Sus scrofa Protein SDA1 (SDAD1)

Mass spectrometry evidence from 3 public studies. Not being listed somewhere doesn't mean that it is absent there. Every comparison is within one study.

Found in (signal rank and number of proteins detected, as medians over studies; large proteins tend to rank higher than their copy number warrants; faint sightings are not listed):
• pancreatic ductal organoids	#3800 of 8300 (1 study)
• anterior pituitary cells	#3900 of 6400 (1 study)
• pancreas	#4500 of 6900 (1 study)